**Salivary metabolites in adults with type 2 diabetes compared with healthy controls**

Unstimulated whole saliva was collected from people with type 2 diabetes, many with metabolic comorbidities, and from systemically healthy adults who were not taking prescription drugs. Metabolites were measured by untargeted gas chromatography–mass spectrometry. 1,5-Anhydroglucitol is a dietary polyol whose blood level falls when high blood glucose causes it to be lost in urine, which makes it a marker of recent hyperglycemia.

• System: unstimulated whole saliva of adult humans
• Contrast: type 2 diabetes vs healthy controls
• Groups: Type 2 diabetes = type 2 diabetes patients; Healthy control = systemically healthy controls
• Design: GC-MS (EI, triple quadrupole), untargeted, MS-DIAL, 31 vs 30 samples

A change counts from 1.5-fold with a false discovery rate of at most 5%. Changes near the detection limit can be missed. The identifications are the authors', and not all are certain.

Of 143 compounds compared, 2 were higher and 4 lower in “Type 2 diabetes” than in “Healthy control”.

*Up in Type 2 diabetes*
name	fold	consistent replicates
Erythritol	7.6-fold	27/31
Hypotaurine	1.5-fold	26/31

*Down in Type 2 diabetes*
compound	fold	consistent replicates
1,5-Anhydroglucitol	6.3-fold	30/31
Caffeine	3.3-fold	28/31
Paraxanthine	3.2-fold	28/31
Uric acid	1.5-fold	24/31

The fall in salivary 1,5-anhydroglucitol mirrors the known drop in blood during hyperglycemia. Erythritol can be made in the body, and its levels rise with hyperglycemia, but it is also a common sweetener, so dietary choices by patients may contribute to its rise. Lower caffeine and its metabolite paraxanthine probably reflect coffee or tea intake rather than disease, and the patients, unlike the controls, took medications.